== CCDC22 – Coiled-coil domain-containing protein 22 in Homo sapiens [O60826] (entries 1 to 227 of 681) ==

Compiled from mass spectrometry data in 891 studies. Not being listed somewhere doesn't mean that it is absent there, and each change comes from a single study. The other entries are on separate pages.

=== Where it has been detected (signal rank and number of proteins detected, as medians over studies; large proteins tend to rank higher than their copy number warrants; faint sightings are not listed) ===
- placenta barrier model  rank 360 of 7000 (1 study)
- AsPC-1 cells  rank 630 of 6700 (1 study)
- renal proximal tubular epithelial cells  rank 1100 of 7500 (1 study)
- renal proximal tubular epithelial cells (Homo sapiens with BK polyomavirus)  rank 1100 of 7500 (1 study)
- kidney tubulointerstitium  rank 1100 of 6800 (1 study)
- pleura  rank 1000 of 5500 (1 study)
- cancer-associated fibroblasts  rank 1100 of 6700 (2 studies, 850 to 1400)
- urothelial cells (Homo sapiens with BK polyomavirus)  rank 1200 of 7500 (1 study)
- LS180 cells  rank 1500 of 11000 (1 study)
- HCT-15 cells  rank 1100 of 5400 (1 study)
- colorectal tumor  rank 1300 of 8000 (2 studies, 300 to 2300)
- dermal microvascular endothelial cells  rank 1200 of 6700 (2 studies, 850 to 1600)
- urothelial cells  rank 1300 of 7500 (1 study)
- bone marrow stromal stem cells  rank 910 of 3700 (1 study)
- MUTZ-3 cells  rank 970 of 4200 (1 study)
- myocardium  rank 1200 of 6000 (1 study)
- Ewing sarcoma cells  rank 1300 of 7300 (1 study)
- fibroblasts (Homo sapiens with Murine respirovirus)  rank 1300 of 7300 (1 study)
- BJ-5ta cells  rank 1300 of 6400 (1 study)
- kidney tubules  rank 1200 of 5000 (1 study)
- MEL202 R625G-DEG cells  rank 1500 of 7900 (1 study)
- iPSC-derived macrophages  rank 1100 of 4500 (4 studies)
- AML blasts  rank 1300 of 5800 (2 studies, 1100 to 1500)
- thyroid  rank 750 of 1900 (1 study)
- peripheral blood AML blasts  rank 1300 of 5500 (1 study)
- 1321N1 cells  rank 1800 of 11000 (1 study)
- patient-derived tumoroids  rank 1400 of 6600 (1 study)
- 1BR3-hTERT cells  rank 1500 of 7400 (1 study)
- TEX cells  rank 1400 of 6800 (1 study)
- THP-1 macrophages (Homo sapiens with Vaccinia virus)  rank 1500 of 7200 (1 study)
- kidney tubular epithelial cells  rank 1800 of 9200 (1 study)
- HFFF2 cells (Homo sapiens with Human betaherpesvirus 5)  rank 1500 of 6800 (1 study)
- SaOS-2 cells  rank 1400 of 5400 (2 studies, 1000 to 1700)
- retinal pigment epithelium  rank 1600 of 7100 (1 study)
- cultured breast cell line  rank 1500 of 6900 (1 study)
- kidney cortex  rank 1300 of 4600 (2 studies, 940 to 1600)
- macrophages  rank 1100 of 3600 (2 studies, 950 to 1300)
- HCA2 fibroblasts  rank 830 of 2000 (1 study)
- articular chondrocytes  rank 1600 of 7200 (1 study)
- SK-MEL-28 cells  rank 2000 of 11000 (1 study)
- fibroblasts (Homo sapiens with human cytomegalovirus)  rank 1500 of 6600 (1 study)
- microglia  rank 1600 of 7200 (1 study)
- valve interstitial cells  rank 1700 of 7600 (1 study)
- CD34+ hematopoietic stem/progenitor cells  rank 1600 of 7000 (1 study)
- blood neutrophils  rank 1200 of 3800 (9 studies, middle half 1200 to 1600)
- peripheral blood leukemia cells  rank 1400 of 5600 (3 studies, 1300 to 1500)
- lentoid bodies  rank 1800 of 8700 (1 study)
- monocyte-derived macrophages  rank 1400 of 5000 (6 studies, 1100 to 1600)
- adipose tissue mast cells  rank 1100 of 3000 (1 study)
- bronchoalveolar lavage fluid  rank 1300 of 4600 (1 study)
- lung adenocarcinoma cells  rank 1700 of 7100 (2 studies, 1600 to 1700)
- GSC456 glioblastoma stem cells  rank 1700 of 7000 (1 study)
- OCI-AML5 cells  rank 1500 of 5900 (1 study)
- cervical squamous cell carcinoma cells  rank 1600 of 6300 (1 study)
- entorhinal cortex  rank 1400 of 4800 (1 study)
- mesenchymal stem cells  rank 1600 of 6300 (3 studies, 1300 to 1900)
- osteoblasts  rank 1700 of 7100 (1 study)
- iPSC-derived neural cells  rank 1900 of 8300 (1 study)
- RC-K8 cells  rank 1800 of 7800 (1 study)
- mural thrombus  rank 860 of 1700 (1 study)
- anterior lens capsule  rank 1500 of 5500 (1 study)
- cultured adipocytes  rank 1600 of 6000 (1 study)
- SKM-1 cells  rank 1600 of 6000 (1 study)
- germinal vesicle oocytes  rank 1600 of 6000 (1 study)
- synovial membrane  rank 1800 of 7000 (1 study)
- MCF7 and T47D cells  rank 1800 of 7400 (1 study)
- NB1 cells  rank 1900 of 8300 (2 studies, 800 to 3100)
- D283 Med cells  rank 2100 of 9600 (1 study)
- MRC-5 cells  rank 1600 of 5900 (1 study)
- 2-cell embryo  rank 1700 of 6100 (1 study)
- skin mast cells  rank 1100 of 2900 (1 study)
- synovial fibroblasts  rank 1600 of 6000 (1 study)
- JHOC-5 cells  rank 1800 of 6900 (2 studies, 1400 to 2100)
- kidney  rank 1300 of 3900 (5 studies, 530 to 1900)
- OCI-AML3 cells  rank 1600 of 5200 (2 studies, 1400 to 1800)
- HUVEC-CS cells  rank 1700 of 5900 (1 study)
- MRC-5 cells (Homo sapiens with Simian adenovirus Y25 with Severe acute respiratory syndrome coronavirus 2)  rank 1700 of 5900 (1 study)
- HFFF2 cells  rank 1800 of 6700 (1 study)
- kidney endothelial cells  rank 2000 of 8500 (1 study)
- skin-derived mast cells  rank 1400 of 4100 (1 study)
- ML-2 cells  rank 1700 of 5800 (1 study)
- leukemic stem/progenitor cells  rank 1900 of 7800 (1 study)
- temporal cortex  rank 1500 of 4800 (2 studies, 1100 to 2000)
- gingival fibroblasts (Homo sapiens with Human alphaherpesvirus 1)  rank 1600 of 5200 (1 study)
- SKOV3-IP1 cells  rank 1800 of 6300 (1 study)
- MV4-11 cells  rank 1800 of 6300 (6 studies, 1300 to 3000)
- SK-OV-3 cells  rank 1400 of 3900 (5 studies, 1200 to 2000)
- HL-60 cells  rank 1600 of 5500 (4 studies, 1200 to 2200)
- LM3 cells  rank 1600 of 5300 (1 study)
- peripheral blood leukocytes  rank 1400 of 4100 (1 study)
- NIH:OVCAR-3 cells  rank 1600 of 4900 (1 study)
- lung endothelial cells  rank 2100 of 8500 (1 study)
- right atrium  rank 1600 of 5200 (2 studies, 1200 to 2100)
- iPSC-derived microglia  rank 1600 of 4800 (4 studies, 990 to 2600)
- blood outgrowth endothelial cells  rank 2100 of 8300 (1 study)
- head and neck squamous cell carcinoma tumor  rank 2200 of 9200 (1 study)
- cardiac endothelial cells  rank 2100 of 8400 (1 study)
- HCCLM3 cells  rank 1800 of 5800 (1 study)
- cartilage chondrocytes  rank 1300 of 3100 (1 study)
- OCI-Ly1 cells  rank 2000 of 7900 (1 study)
- U-87 MG cells  rank 2000 of 7400 (3 studies, 1200 to 2600)
- iPSC-derived retinal pigment epithelium  rank 2000 of 7600 (1 study)
- liver endothelial cells  rank 2100 of 8400 (1 study)
- MM6 cells  rank 1800 of 5900 (1 study)
- MO3.13 cells  rank 950 of 1600 (1 study)
- neutrophils  rank 1300 of 3100 (4 studies, 340 to 1500)
- RMG-1 cells  rank 1200 of 2500 (1 study)
- peripheral blood mononuclear cells  rank 1900 of 6100 (4 studies, 1300 to 2600)
- CA1 region of hippocampus  rank 1700 of 5300 (1 study)
- brain endothelial cells  rank 2200 of 8500 (1 study)
- foreskin fibroblasts  rank 2000 of 7200 (1 study)
- intermediate monocytes  rank 1500 of 4100 (1 study)
- hTERT RPE-1 cells  rank 2000 of 7100 (3 studies, 1900 to 2200)
- pelvis  rank 1800 of 5400 (1 study)
- exocrine pancreas parenchyma  rank 1800 of 5900 (1 study)
- SIG-M5 cells  rank 1800 of 5800 (1 study)
- EOL-1 cells  rank 1800 of 5900 (1 study)
- OVSAHO cells  rank 1700 of 5000 (1 study)
- MOLM-13 cells  rank 1800 of 5800 (3 studies, 1400 to 2300)
- KBM-7 cells  rank 2100 of 7500 (1 study)
- BT-549 cells  rank 2000 of 7000 (3 studies, 2000 to 2400)
- A549-hACE2 cells  rank 2000 of 6700 (1 study)
- iPSC-derived neuronal cells  rank 2100 of 7600 (1 study)
- HFFF-TERT fibroblasts  rank 2000 of 6900 (2 studies)
- PLB-985 cells  rank 1900 of 5900 (1 study)
- skeletal muscle fibers  rank 1300 of 2800 (2 studies, 750 to 1900)
- A549-hACE2 cells (Homo sapiens with Severe acute respiratory syndrome coronavirus 2)  rank 2000 of 6700 (1 study)
- TIG-3 cells  rank 2000 of 6700 (1 study)
- prefrontal cortex  rank 2300 of 8500 (1 study)
- ES-2 cells  rank 1700 of 4800 (1 study)
- blood platelets  rank 1500 of 3700 (2 studies, 1100 to 1800)
- LNCaP AI cells  rank 2000 of 6700 (1 study)
- brain microvascular endothelial cells  rank 1700 of 4900 (5 studies, 1300 to 2300)
- SNU-423 cells  rank 2000 of 6600 (1 study)
- A549 cells (Homo sapiens with Simian adenovirus Y25 with Severe acute respiratory syndrome coronavirus 2)  rank 2000 of 6400 (1 study)
- pericytes (Homo sapiens with Severe acute respiratory syndrome coronavirus 2)  rank 2000 of 6500 (1 study)
- Mono-Mac-6 cells  rank 1900 of 6000 (1 study)
- skeletal muscle myotubes  rank 1500 of 3400 (2 studies, 900 to 2000)
- WI-38 cells  rank 1200 of 2500 (1 study)
- Ishikawa cells  rank 2100 of 6800 (1 study)
- BJ fibroblasts  rank 1200 of 2500 (1 study)
- aortic smooth muscle cells  rank 1800 of 5300 (1 study)
- pericytes (Homo sapiens with Human immunodeficiency virus 1 with Severe acute respiratory syndrome coronavirus 2)  rank 2000 of 6500 (1 study)
- Flp-In T-REx 293 cells  rank 2300 of 8300 (1 study)
- pericytes  rank 2000 of 6500 (1 study)
- MDA-MB-231-LM2 cells  rank 1900 of 5600 (1 study)
- dermal fibroblasts  rank 1900 of 5700 (9 studies, middle half 1700 to 2200)
- vertebra  rank 1900 of 5700 (1 study)
- perirhinal cortex  rank 1800 of 4900 (1 study)
- U937 cells  rank 1900 of 5400 (6 studies, 820 to 2300)
- heart left ventricle  rank 2100 of 6800 (2 studies, 1800 to 2400)
- T47D cells  rank 1900 of 5700 (4 studies, 1400 to 2300)
- thoracic aorta  rank 2100 of 6800 (1 study)
- umbilical vein endothelial cells  rank 2000 of 5900 (3 studies, 1100 to 3700)
- white matter  rank 1900 of 5200 (2 studies, 1400 to 2400)
- organotypic epidermis  rank 2100 of 6700 (1 study)
- DAOY cells  rank 2000 of 5900 (2 studies, 1700 to 2300)
- GAMG cells  rank 2200 of 7000 (2 studies, 2000 to 2300)
- mobilized peripheral blood CD34+ cells  rank 2400 of 8300 (1 study)
- HFFF-TERT fibroblasts (Homo sapiens with Vaccinia virus)  rank 2200 of 6900 (2 studies, 2100 to 2200)
- T24 cells  rank 2300 of 7700 (2 studies, 2100 to 2500)
- mammary xenograft tumor (Homo sapiens with Mus musculus)  rank 2300 of 8100 (1 study)
- ARPE-19 cells  rank 2100 of 6600 (2 studies)
- IGROV1 cells  rank 1900 of 5200 (1 study)
- prostate tumor orthograft (Homo sapiens with Mus musculus)  rank 1400 of 3000 (1 study)
- intestine  rank 1300 of 2600 (1 study)
- aortic endothelial cells  rank 2000 of 6100 (2 studies, 2000 to 2100)
- endothelial cells  rank 1700 of 4300 (1 study)
- liver sinusoidal endothelial cells  rank 2200 of 6800 (1 study)
- monocytes  rank 1400 of 3000 (3 studies, 980 to 1900)
- pancreatic tumor  rank 2400 of 8200 (2 studies, 2000 to 2800)
- medulloblastoma tumor  rank 2400 of 8300 (1 study)
- LS1034 cells  rank 2300 of 7900 (1 study)
- hippocampus  rank 1700 of 4200 (3 studies, 1400 to 2000)
- U1 cells (Homo sapiens with Human immunodeficiency virus 1)  rank 2100 of 6400 (1 study)
- jejunal enteroids  rank 2200 of 6700 (1 study)
- SW480 and SW620 cells  rank 1600 of 3700 (1 study)
- medulloblastoma  rank 2300 of 7700 (2 studies, 2300 to 2400)
- iPSC-derived myoblasts  rank 2000 of 5700 (1 study)
- A549 cells (Homo sapiens with Severe acute respiratory syndrome coronavirus 2)  rank 2100 of 6000 (2 studies, 1600 to 2500)
- myoblasts (Homo sapiens with Zika virus)  rank 1500 of 3300 (1 study)
- CD8+ CAR-T cells  rank 2100 of 6400 (1 study)
- adrenal gland  rank 2100 of 6300 (3 studies, 1800 to 2300)
- PL-21 cells  rank 2000 of 5700 (1 study)
- breast  rank 2100 of 5900 (3 studies, 1100 to 3100)
- HFFF-TERT fibroblasts (Homo sapiens with Human betaherpesvirus 5)  rank 2300 of 7000 (2 studies, 2000 to 2500)
- VL-17A cells  rank 2100 of 6100 (1 study)
- bronchial epithelial cells (Homo sapiens with Severe acute respiratory syndrome-related coronavirus)  rank 2000 of 5400 (1 study)
- meibomian gland carcinoma cells  rank 1700 of 3800 (1 study)
- hepatic stellate cells  rank 2200 of 6400 (1 study)
- pancreatic neuroendocrine neoplasm  rank 2300 of 7000 (1 study)
- SD-1 cells  rank 2100 of 5700 (1 study)
- JeKo-1 cells  rank 2000 of 5500 (1 study)
- left atrial appendage  rank 1300 of 2200 (1 study)
- myoblasts  rank 1600 of 3400 (1 study)
- colon goblet cells  rank 2200 of 6800 (1 study)
- HFFF-TERT fibroblasts (Homo sapiens with human cytomegalovirus)  rank 2100 of 5800 (1 study)
- HUVEC  rank 2200 of 6500 (5 studies, 2100 to 2700)
- lung tumor  rank 2100 of 5700 (4 studies, 1400 to 4000)
- UPMD2 cells  rank 1500 of 3200 (1 study)
- glioblastoma cells  rank 2300 of 6800 (4 studies, 1800 to 3000)
- spleen  rank 1600 of 3200 (1 study)
- melanoma  rank 2400 of 7300 (3 studies, 2100 to 3000)
- tumor  rank 2200 of 6200 (1 study)
- memory T cells  rank 2100 of 5500 (1 study)
- mature monocyte-derived dendritic cells (Homo sapiens with human herpesvirus 2)  rank 1700 of 3800 (1 study)
- SK-BR-3 cells  rank 2100 of 5700 (2 studies, 1800 to 2300)
- MCF-7 cells  rank 2200 of 6400 (20 studies, middle half 1900 to 2600)
- low-grade serous ovarian carcinoma cell lines  rank 2000 of 5500 (1 study)
- bronchial epithelial cells (Homo sapiens with Severe acute respiratory syndrome coronavirus 2)  rank 2000 of 5400 (1 study)
- ME-1 cells  rank 2100 of 5800 (1 study)
- exocrine pancreas  rank 2100 of 5800 (2 studies, 1700 to 2500)
- monocytes (Homo sapiens with Zika virus)  rank 1500 of 2800 (1 study)
- UT-7 cells  rank 2100 of 5900 (1 study)
- frontal cortex  rank 2100 of 5500 (2 studies, 1900 to 2200)
- skin organoid epidermis  rank 2300 of 7100 (1 study)
- NB4 cells  rank 2000 of 4900 (2 studies, 1800 to 2200)
- endothelial colony forming cells  rank 2500 of 8300 (1 study)
- H4 cells  rank 2000 of 5100 (1 study)
- bone marrow mesenchymal stem cells  rank 2100 of 5500 (2 studies, 2000 to 2100)
- bronchial epithelial cells  rank 2100 of 5500 (1 study)
- skull  rank 1800 of 4200 (2 studies, 1400 to 2200)
- HEK293A cells  rank 1900 of 4400 (1 study)
- AML cells  rank 2100 of 5800 (4 studies, 860 to 2700)
- HFF-1 cells  rank 2400 of 7200 (2 studies)
- Tig120 fibroblasts  rank 1700 of 3500 (1 study)
- pelvis bone marrow  rank 2100 of 5500 (1 study)